Title: Mus musculus Mettl2 tRNA N(3)-cytidine methyltransferase METTL2

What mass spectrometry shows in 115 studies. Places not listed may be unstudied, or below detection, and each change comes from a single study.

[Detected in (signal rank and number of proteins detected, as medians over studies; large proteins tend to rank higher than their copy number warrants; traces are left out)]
fetal liver HSPCs; rank 1500 of 3800 (1 study)
BMA3.1A7 cells; rank 2200 of 5500 (1 study)
NIH-3T3 cells; rank 2800 of 6800 (3 studies, 2600 to 3800)
LM3 cells; rank 2600 of 5800 (1 study)
somites; rank 3000 of 7500 (1 study)
anterior presomitic mesoderm; rank 3000 of 7500 (1 study)
retinal progenitor cells; rank 2500 of 4700 (1 study)
posterior presomitic mesoderm; rank 3100 of 7400 (1 study)
immortalized bone marrow-derived macrophages; rank 2800 of 5700 (2 studies, 2600 to 3000)
forearm bone; rank 3000 of 6400 (1 study)
blood progenitor cells; rank 3500 of 8300 (1 study)
B16-F10 cells; rank 3300 of 7400 (1 study)
pluripotent stem cells; rank 3200 of 7000 (1 study)
Pfa1 cells; rank 2500 of 4100 (1 study)
embryonic stem cells; rank 2900 of 5600 (11 studies, middle half 2700 to 3300)
RAW264.7 cells; rank 3100 of 6200 (1 study)
Th2 cells; rank 3400 of 7200 (2 studies, 2400 to 4400)
gastruloids; rank 2900 of 5000 (1 study)
embryo head; rank 3600 of 7400 (1 study)
femur; rank 3300 of 6200 (1 study)
neuroblastoma tumor; rank 3800 of 8200 (2 studies, 3500 to 4200)
Ba/F3 cells; rank 3100 of 5300 (2 studies, 2800 to 3400)
podocytes; rank 3700 of 7400 (1 study)
MH22a cells; rank 3400 of 6300 (1 study)
embryonic fibroblasts; rank 3600 of 6900 (9 studies, middle half 3100 to 4300)
spinal cord stem cell cultures; rank 3900 of 7700 (1 study)
spermatocytes; rank 3700 of 7000 (1 study)
lung adenocarcinoma cells; rank 3300 of 5500 (1 study)
activated CD4+ T cells; rank 3100 of 4600 (2 studies, 3000 to 3100)
CD8+ T cells; rank 3800 of 7100 (8 studies, middle half 2900 to 4800)
round spermatids; rank 3300 of 5200 (1 study)
activated splenocytes; rank 3300 of 5000 (1 study)
blood myeloid cells; rank 3600 of 6000 (1 study)
pelvis; rank 3700 of 6100 (1 study)
lymph node T cells; rank 3900 of 7000 (1 study)
CD4+ T cells; rank 4000 of 7100 (3 studies, 3900 to 5200)
brown adipose tissue; rank 3200 of 4700 (1 study)
T cells; rank 4100 of 7400 (1 study)
activated B cells; rank 4300 of 7800 (2 studies, 3100 to 5500)
E0771 cells; rank 3800 of 6000 (1 study)
testis; rank 4800 of 9600 (2 studies, 3700 to 5800)
small cell lung cancer cells; rank 3700 of 5700 (1 study)
spermatogonia; rank 4200 of 7300 (1 study)
AML cells; rank 3700 of 5600 (1 study)
head; rank 3900 of 5800 (1 study)
cytotoxic T cells; rank 4200 of 6800 (3 studies, 4100 to 4500)
Hepa 1-6 cells; rank 4500 of 7800 (1 study)
ML-1 cells; rank 4400 of 7100 (1 study)
BV-2 cells; rank 4500 of 7100 (2 studies, 4200 to 4800)
B cells; rank 4600 of 7500 (1 study)
lung; rank 4300 of 6300 (1 study)
J774A.1 cells; rank 4100 of 5900 (1 study)
spinal cord macrophages; rank 4900 of 8400 (1 study)
fibroblasts; rank 5000 of 7900 (1 study)
liver; rank 4900 of 7300 (15 studies, middle half 3100 to 5300)
IMG microglial cells; rank 5200 of 8100 (1 study)
colon epithelial cells; rank 5200 of 7700 (1 study)
spleen; rank 5700 of 8800 (2 studies, 5400 to 6000)
kidney; rank 6200 of 9200 (2 studies, 5100 to 7400)
glomeruli; rank 6400 of 9700 (1 study)

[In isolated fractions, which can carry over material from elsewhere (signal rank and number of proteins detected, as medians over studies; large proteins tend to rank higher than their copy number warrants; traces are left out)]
bone marrow, membranes; rank 1400 of 8900 (1 study)

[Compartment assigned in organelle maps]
cytoplasm; liver

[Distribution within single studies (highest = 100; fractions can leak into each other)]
fractions of neural stem cells: cytosol 100, whole 77, nucleus 19

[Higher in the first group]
primary B cells from mouse lymph nodes, activated in culture; LPS + IL-4 stimulation vs naive: 6.4x (n=3)
primary B cells from mouse lymph nodes; activated vs naive: 3x (n=3)
CD19+ B cells sorted from lymph nodes of adult C57BL/6 mice; LPS and IL-4 (24 h) vs naive: 2.9x (n=3)
B cells purified from lymph nodes of adult C57BL/6 mice; anti-CD40 + IL-4 (40 h) vs naive: 3.2x (n=3)
B cells purified from lymph nodes of adult C57BL/6 mice; anti-IgM (40 h) vs naive: 3.3x (n=3)
B cells purified from lymph nodes of adult C57BL/6 mice; anti-IgM + anti-CD40 (40 h) vs naive: 3.5x (n=3)
B cells purified from lymph nodes of adult C57BL/6 mice; anti-IgM + anti-CD40 + IL-4 (40 h) vs naive: 3.3x (n=3)
B cells purified from lymph nodes of adult C57BL/6 mice; anti-IgM + IL-4 (40 h) vs naive: 3.4x (n=3)
CD8+ T cells from wild-type mice; CD3/CD28 stimulation for 48 h vs not stimulated, Foxk1 knockout: 2.3x (n=4)
duodenum of adult MCPT5Cre x ST2f/f mast cell ST2 conditional knockout mice; Hpb infection (day 14) vs naive, in mast cell ST2 cKO mice: quantified only in cKO infected (n=4)
female 1.8 XX mouse embryonic stem cells; XO vs XX wild type: 1.7x (n=6)
mouse kidney medullary (KM) cells; ethanol vs untreated, in Bbs4 knockout cells: quantified only in Bbs4 KO EtOH (n=3)
allograft tumors of mouse melanoma cells grown in C57BL/6 mice; Ndufs4 knockout vs non-targeting control: 1.4x (n=4)

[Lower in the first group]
brain of C57BL/6J mice; 4 weeks vs 1 week of age: 2.2x (n=9)
mouse embryonic fibroblasts and early iPSC colonies during reprogramming with Yamanaka factors; CYLD-deficient vs wild-type, day 3 of reprogramming: quantified only in WT day 3 (n=3)
mouse H2.35 liver epithelial cells; remdesivir plus ivermectin vs 6 µM ivermectin alone, both infected: 3.8x (n=3)
mini-gut organoids grown from mouse Lgr5+ intestinal stem cells in Matrigel; differentiated enterocyte-like state (Wnt inhibition with IWP-2) vs crypt-like state (Wnt stimulation with CHIR99021): 1.5x (n=3)
mini-gut organoids grown in Matrigel from mouse Lgr5+ intestinal stem cells; differentiated (Wnt inhibition, IWP-2) vs crypt-like (Wnt stimulation, CHIR99021): 1.5x (n=3)
kidney of C57BL/6J mice; 4 weeks vs 1 week of age: 1.7x (n=10)
cultured primary mouse mast cells; IgE and IL-33 vs untreated: quantified only in untreated (n=4)
cultured primary mouse mast cells; IL-4 and IL-33 vs untreated: 2.1x (n=4)
cultured primary mouse mast cells; IgE, IL-4 and IL-33 vs untreated: 2.4x (n=4)
sorted male germ cells from mouse testis; zygotene vs leptotene spermatocytes: 1.8x (n=3)

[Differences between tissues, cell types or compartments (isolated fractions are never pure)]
mouse neural stem cells; nucleus vs whole cell input: 3.7x lower (n=4)
mouse neural stem cells; nucleus vs cytosol: 5.4x lower (n=4)

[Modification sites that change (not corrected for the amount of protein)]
S120 phosphorylation (Q8BMK1): quiescent primary lung fibroblasts from mice, grown to confluence in culture; 450 mOsm/l medium vs 350 mOsm/l control, both at 37 °C: 1.4x lower (n=2)
S140 phosphorylation (Q8BMK1): Erk1-knockout, Erk2-null mouse embryonic stem cells expressing analogue-sensitive Erk2 Q103A and inducible cRAF-ErT2; 4OHT induction of cRAF-ErT2 (2 h) vs non-induced, both with DMSO: 1.7x higher (n=3)